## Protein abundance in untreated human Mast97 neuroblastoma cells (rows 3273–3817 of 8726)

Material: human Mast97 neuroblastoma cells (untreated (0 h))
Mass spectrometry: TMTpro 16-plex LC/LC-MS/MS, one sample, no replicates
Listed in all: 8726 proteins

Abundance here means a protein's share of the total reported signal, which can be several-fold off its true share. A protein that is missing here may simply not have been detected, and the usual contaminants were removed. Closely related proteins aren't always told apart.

ABT1: 38 ppm; DKFZp434N1710: 38 ppm; LSM6: 38 ppm; MXRA7: 38 ppm; ARHGAP12: 38 ppm; CAST: 38 ppm; TRMT5: 38 ppm; ITPR1: 38 ppm; ANKLE2: 38 ppm; PNP: 38 ppm; HPCAL1: 38 ppm; PTRHD1: 38 ppm; RSBN1L: 38 ppm; GGA1: 38 ppm; SRCAP: 38 ppm; ARAP1: 38 ppm; MRPS15: 38 ppm; NFXL1: 38 ppm; ARMCX1: 38 ppm.
ATP6AP2: 38 ppm; ADGRG1: 38 ppm; IDH3A: 38 ppm; PPP4R2: 38 ppm; TOR1AIP2: 37 ppm; SNTB2: 37 ppm; CTCF: 37 ppm; MIDEAS: 37 ppm; PPAN: 37 ppm; SIRT2: 37 ppm; Protein transport protein SEC23 (B4E0Q9): 37 ppm; RPS6KA3: 37 ppm; SPATA31H1: 37 ppm; HIKESHI: 37 ppm; RHBDD2: 37 ppm; ITGB5: 37 ppm; AGL: 37 ppm; XPO4: 37 ppm; NDUFB9: 37 ppm.
MAP2K4: 37 ppm; EXOSC2: 37 ppm; NMD3: 37 ppm; VPS25: 37 ppm; UTP3: 37 ppm; HEXA: 37 ppm; MEN1: 37 ppm; OPTN: 37 ppm; AK4: 37 ppm; DHX33: 37 ppm; COX7A2: 37 ppm; DNTTIP1: 37 ppm; COPS5: 37 ppm; ARHGAP5: 37 ppm; POGLUT2: 37 ppm; EMG1: 37 ppm; ABCC4: 37 ppm; CARS1: 37 ppm; ZNF830: 37 ppm.
SPC24: 37 ppm; TSR1: 37 ppm; DHRS7: 37 ppm; CDK5RAP2: 37 ppm; HSD17B8: 37 ppm; AGAP3: 37 ppm; DDX47: 37 ppm; GOLM2: 37 ppm; SIR2: 37 ppm; ABCA3: 37 ppm; TAGLN: 37 ppm; VPS33A: 37 ppm; TDP1: 37 ppm; ORC2: 37 ppm; NSUN6: 37 ppm; BCHE: 37 ppm; SH3BGRL2: 37 ppm; KRR1: 37 ppm; CDH2: 37 ppm.
HERC1: 37 ppm; CDKN2AIPNL: 37 ppm; ZFP36L1: 36 ppm; MED22: 36 ppm; PPP4C: 36 ppm; PCDHGC3: 36 ppm; LDB1: 36 ppm; WARS2: 36 ppm; CHML: 36 ppm; PATL1: 36 ppm; SPCS2: 36 ppm; NUP35: 36 ppm; TIMM50: 36 ppm; TMEM245: 36 ppm; MRPL41: 36 ppm; GRID2: 36 ppm; KNSTRN: 36 ppm; KIF1B: 36 ppm; SLC6A15: 36 ppm.
RNGTT: 36 ppm; cDNA FLJ59542, highly similar to Sad1/unc-84-like protein 2 (B4DIU6): 36 ppm; SNAP25: 36 ppm; SNTB1: 36 ppm; LAS1L: 36 ppm; PCSK1N: 36 ppm; MICAL1: 36 ppm; ADSL: 36 ppm; PLXNB2: 36 ppm; SLC27A3: 36 ppm; AMFR: 36 ppm; SNCA: 36 ppm; SUGP1: 36 ppm; ACY1: 36 ppm; PPOX: 36 ppm; RHOC: 36 ppm; ABHD14A-ACY1: 36 ppm; cDNA FLJ55508, highly similar to Sad1/unc-84-like protein 2 (B4E2A6): 36 ppm; DCHS1: 36 ppm.
NUCB2: 36 ppm; LSAMP: 36 ppm; DHX40: 36 ppm; COG4: 36 ppm; ABCB10: 36 ppm; NIBAN2: 36 ppm; GSK3B: 36 ppm; MICU1: 36 ppm; FEZ1: 36 ppm; Hepatocellular carcinoma related protein 2 (H6QX63): 36 ppm; ARFGAP2: 36 ppm; TEFM: 36 ppm; HTRA2: 36 ppm; STRN4: 36 ppm; cDNA FLJ33914 fis, clone CTONG2016575, highly similar to SON PROTEIN (B3KRA1): 36 ppm; UNG: 36 ppm; SUZ12: 36 ppm; INTS1: 36 ppm; CHN1: 36 ppm.
SESTD1: 36 ppm; SLX9: 36 ppm; TAMM41: 36 ppm; CACNA2D2: 36 ppm; WIPI2: 36 ppm; cDNA FLJ16146 fis, clone BRAMY2040159, highly similar to Homo sapiens MRIP-1 mRNA (Q6ZNF7): 36 ppm; MRPS9: 36 ppm; KDM5C: 36 ppm; NHP2: 36 ppm; TUBGCP4: 36 ppm; PSMF1: 36 ppm; NAV1: 36 ppm; ABHD10: 36 ppm; WASH2P: 36 ppm; cDNA FLJ51517, moderately similar to Aromatic-L-amino-acid decarboxylase (B4DPL5): 36 ppm; PAM16: 36 ppm; PTGFRN: 36 ppm; UTP6: 35 ppm; ARAF: 35 ppm.
NFRKB: 35 ppm; ORC3: 35 ppm; THTPA: 35 ppm; BRAP: 35 ppm; ISYNA1: 35 ppm; SPAST: 35 ppm; GAPVD1: 35 ppm; RHPN2P1: 35 ppm; UCKL1: 35 ppm; SMARCAD1: 35 ppm; TYMS: 35 ppm; CAAP1: 35 ppm; CPT1A: 35 ppm; FOLH1B: 35 ppm; CDKL5: 35 ppm; MAGI3: 35 ppm; SMN1: 35 ppm; ARL2: 35 ppm; TUT4: 35 ppm.
ZNF609: 35 ppm; KNOP1: 35 ppm; SMAD4: 35 ppm; PEPD: 35 ppm; TRIR: 35 ppm; ASF1A: 35 ppm; SETDB1: 35 ppm; RPA2: 35 ppm; FLVCR1: 35 ppm; NHERF1: 35 ppm; AP3S2: 35 ppm; MFN2: 35 ppm; MRPL47: 35 ppm; SCYL1: 35 ppm; PCYOX1L: 35 ppm; SUPT4H1: 35 ppm; CDCA8: 35 ppm; DCC1: 35 ppm; MICAL3: 35 ppm.
OSBPL3: 35 ppm; HACD2: 35 ppm; NUDCD1: 35 ppm; IDH3G: 35 ppm; FBXO22: 35 ppm; CBX2: 35 ppm; CRTC1: 35 ppm; ANKRD17: 35 ppm; NFU1: 35 ppm; ATL2: 35 ppm; VPS72: 35 ppm; RASA1: 35 ppm; RAF1: 35 ppm; STAC_36421874_489aa: 35 ppm; GSTK1: 35 ppm; CAND2: 35 ppm; MRPS25: 35 ppm; GCFC2: 35 ppm; ZNF618: 35 ppm.
RAB33B: 35 ppm; APOOL: 35 ppm; WDR47: 34 ppm; SLC16A1: 34 ppm; RALGAPB: 34 ppm; CWC25: 34 ppm; PPFIA3: 34 ppm; NRM: 34 ppm; LSM12: 34 ppm; EMSY: 34 ppm; KCTD12: 34 ppm; METTL16: 34 ppm; SNX30: 34 ppm; CCDC22: 34 ppm; TBL1Y: 34 ppm; FSD1: 34 ppm; SCAF1: 34 ppm; WDCP: 34 ppm; IDI1: 34 ppm.
AKAP17A: 34 ppm; PALD1: 34 ppm; CDK7: 34 ppm; TRIM2: 34 ppm; ALDH6A1: 34 ppm; BRCC3: 34 ppm; APTX: 34 ppm; NOM1: 34 ppm; SMG6: 34 ppm; ZPR1: 34 ppm; ECD: 34 ppm; TGFBRAP1: 34 ppm; NOB1: 34 ppm; NDUFS7: 34 ppm; VEZT: 34 ppm; MTHFD2: 34 ppm; PGAP4: 34 ppm; NKRF: 34 ppm; SNRPF: 34 ppm.
POGLUT1: 34 ppm; PLEKHA1: 34 ppm; NCOA6: 34 ppm; DOP1B: 34 ppm; NCK2: 34 ppm; TUSC3: 34 ppm; SPECC1: 34 ppm; MAP2K3: 34 ppm; NRDC: 34 ppm; CAPN7: 34 ppm; SCAF11: 34 ppm; JUP: 34 ppm; PIBF1: 34 ppm; PITPNA: 34 ppm; PCYT1B: 34 ppm; KBF2: 34 ppm; JRK: 34 ppm; RABGAP1L: 34 ppm; SAMM50: 34 ppm.
PHF3: 34 ppm; CDC16: 34 ppm; RSRC2: 34 ppm; SCAMP1: 34 ppm; METTL26: 34 ppm; RNF213: 34 ppm; TAF1: 34 ppm; ELP2: 33 ppm; RBM5: 33 ppm; NUDT9: 33 ppm; MAPK8IP3: 33 ppm; HOOK3-RET fusion protein (Q2VJ45): 33 ppm; CHD6: 33 ppm; INPP5F: 33 ppm; ACSF3: 33 ppm; OGFR: 33 ppm; TIMELESS: 33 ppm; SNX17: 33 ppm; VAC14: 33 ppm.
NDEL1: 33 ppm; PLXNA4: 33 ppm; SEPHS2: 33 ppm; PFDN6: 33 ppm; NELFB: 33 ppm; DDX28: 33 ppm; DOCK6: 33 ppm; UTP14C: 33 ppm; PPP1R9A: 33 ppm; RAI1: 33 ppm; EED: 33 ppm; CACHD1: 33 ppm; MORF4L2: 33 ppm; MRPS10: 33 ppm; GGPS1: 33 ppm; SKA3: 33 ppm; MGMT: 33 ppm; IQGAP2: 33 ppm; NOA1: 33 ppm.
Band 4.1 (Q59F12): 33 ppm; CCDC50: 33 ppm; EIF1: 33 ppm; GTPBP6: 33 ppm; EPB41: 33 ppm; FERMT1: 33 ppm; REEP2: 33 ppm; WDR18: 33 ppm; LONP2: 33 ppm; EXOSC6: 33 ppm; USP24: 33 ppm; EPB41L5: 33 ppm; TRAPPC4: 33 ppm; AGTRAP-BRAF fusion protein (D7RF68): 33 ppm; FSAF1: 33 ppm; RBM45: 33 ppm; DPM1: 33 ppm; DNAJC10: 33 ppm; MRPS5: 33 ppm.
ROR2: 33 ppm; MAP7D1: 33 ppm; MEAF6: 33 ppm; CARS2: 33 ppm; YES1: 33 ppm; RALA: 33 ppm; TRIM46: 33 ppm; DKFZp313C0640: 33 ppm; ATG16L1: 33 ppm; SVIL: 33 ppm; TDP2: 33 ppm; RAB22A: 33 ppm; ATP2C1: 33 ppm; EPB41L1: 33 ppm; ZNF592: 32 ppm; C15orf24: 32 ppm; P3H4: 32 ppm; INTS4: 32 ppm; EMC2: 32 ppm.
MPHOSPH8: 32 ppm; KDM5B: 32 ppm; MOB1A: 32 ppm; PRMT3: 32 ppm; INTS8: 32 ppm; HECTD4: 32 ppm; RSRC1: 32 ppm; KPNA1: 32 ppm; PTK7: 32 ppm; STX16: 32 ppm; MAN1B1: 32 ppm; ADD3: 32 ppm; RABEPK: 32 ppm; TJAP1: 32 ppm; ARHGEF9: 32 ppm; ETV6: 32 ppm; RRAGA: 32 ppm; GLE1: 32 ppm; AKT3: 32 ppm.
PPP1R8: 32 ppm; ERF: 32 ppm; KPNA5: 32 ppm; PHF20L1: 32 ppm; SRFBP1: 32 ppm; MTIF2: 32 ppm; TRMT61A: 32 ppm; MFAP1: 32 ppm; RABEP1: 32 ppm; ANO6: 32 ppm; SNRPB: 32 ppm; AAK1: 32 ppm; RECQL4: 32 ppm; ANAPC2: 32 ppm; RINT1: 32 ppm; SEL1L: 32 ppm; MIS12: 32 ppm; DOCK5: 32 ppm; CTAGE9: 32 ppm.
CCNB2: 32 ppm; HPDL: 32 ppm; PUDP: 32 ppm; TANGO6: 32 ppm; SZRD1: 32 ppm; PCCB: 32 ppm; GNG12: 32 ppm; CNNM3: 32 ppm; BROX: 32 ppm; AAMDC: 32 ppm; HAUS3: 32 ppm; HDAC7: 32 ppm; PRKAR2B: 32 ppm; BAG2: 32 ppm; SDAD1: 32 ppm; NT5DC3: 32 ppm; ZWILCH: 32 ppm; TBL1X: 32 ppm; POGLUT3: 32 ppm.
LRCH3: 32 ppm; ARMCX3: 32 ppm; TEAD1: 32 ppm; CKAP2: 32 ppm; MFF: 32 ppm; SYTL4: 32 ppm; BAHCC1: 32 ppm; AUTS2: 32 ppm; GLB1: 32 ppm; GGA2: 32 ppm; TRMT11: 32 ppm; CYFIP2: 32 ppm; PMS2: 32 ppm; AAR2: 32 ppm; E2F6: 32 ppm; ARMCX2: 32 ppm; ABLIM1: 31 ppm; NUP54: 31 ppm; DDX11: 31 ppm.
HKDC1: 31 ppm; LPCAT2: 31 ppm; USE1: 31 ppm; UNC119B: 31 ppm; cDNA FLJ40670 fis, clone THYMU2020959, highly similar to Dynamin-2 (B3KUU8): 31 ppm; ERCC2: 31 ppm; C18orf21: 31 ppm; NEO1: 31 ppm; NUP188: 31 ppm; NSG2: 31 ppm; MPDZ: 31 ppm; MPP2: 31 ppm; RIOK2: 31 ppm; SEC63: 31 ppm; CCDC71L: 31 ppm; ABCB1: 31 ppm; COL14A1: 31 ppm; CAMKK2: 31 ppm; TSPOAP1: 31 ppm.
CBR3: 31 ppm; cDNA FLJ52713, moderately similar to Mus musculus leucine rich repeat (in FLII) interacting protein 1 (Lrrfip1), mRNA (B4DPC0): 31 ppm; JMJD1C: 31 ppm; MSRB2: 31 ppm; NUP85: 31 ppm; DNAJC12: 31 ppm; UQCRQ: 31 ppm; GRIP1: 31 ppm; HSD17B11: 31 ppm; SRA1: 31 ppm; BRD7_50402807_692aa: 31 ppm; HDAC5: 31 ppm; PITPNC1: 31 ppm; PSMG1: 31 ppm; CCDC137: 31 ppm; RAB14: 31 ppm; CWF19L2: 31 ppm; COG8: 31 ppm; PPP2R5E: 31 ppm.
CCNT1: 31 ppm; BICD1: 31 ppm; RTF2: 31 ppm; BRD7: 31 ppm; Enigma homolog (Q59FC9): 31 ppm; PPP6R1: 31 ppm; HAUS5: 31 ppm; SLAIN1: 31 ppm; CISD3: 31 ppm; UPF2: 31 ppm; METTL13: 31 ppm; POU2F2: 31 ppm; VANGL2: 31 ppm; MYO5B: 31 ppm; AURKB: 31 ppm; ANKRD30A: 31 ppm; NSD3: 31 ppm; BUD23: 31 ppm; GFM2: 31 ppm.
NT5C2: 31 ppm; STX1B: 31 ppm; MAGI2: 31 ppm; IMP3: 31 ppm; CNTN1: 31 ppm; PEX6: 31 ppm; MED8: 31 ppm; IMP4: 31 ppm; SMYD3: 30 ppm; KCTD10: 30 ppm; NBEA: 30 ppm; GINS3: 30 ppm; CDC42: 30 ppm; TBC1D8: 30 ppm; SPOUT1: 30 ppm; XXYLT1: 30 ppm; MRPL23: 30 ppm; THAP12: 30 ppm; MTF2: 30 ppm.
ZSCAN18: 30 ppm; HIRIP3: 30 ppm; TTI1: 30 ppm; MED14: 30 ppm; UBE2L6: 30 ppm; FAM76B: 30 ppm; PICK1: 30 ppm; RABGGTA: 30 ppm; FOCAD: 30 ppm; NLE1: 30 ppm; TOMM22: 30 ppm; EXOC7: 30 ppm; CEND1: 30 ppm; ATP2B2: 30 ppm; RAB24: 30 ppm; KSR1: 30 ppm; DENND6A: 30 ppm; RAB9A: 30 ppm; TIAM1: 30 ppm.
SAAL1: 30 ppm; RAB39A: 30 ppm; MYO1D: 30 ppm; EPPK1: 30 ppm; ARHGEF12: 30 ppm; HDHD2: 30 ppm; MRPL58: 30 ppm; DHX38: 30 ppm; TRMT6: 30 ppm; SCPEP1: 30 ppm; PDCD4: 30 ppm; TRIM3: 30 ppm; MED4: 30 ppm; KCTD3: 30 ppm; HAUS6: 30 ppm; MRPL34: 30 ppm; ING2: 30 ppm; SMG8: 30 ppm; MED16: 30 ppm.
HMBOX1: 30 ppm; COMMD3: 30 ppm; XPOT: 30 ppm; GPRASP2: 30 ppm; GALNT1: 30 ppm; PAK1: 30 ppm; SMG7: 30 ppm; LYPLA2: 30 ppm; ACADSB: 30 ppm; MRPS7: 30 ppm; KLC3: 30 ppm; CASKIN2: 30 ppm; FEM1A: 30 ppm.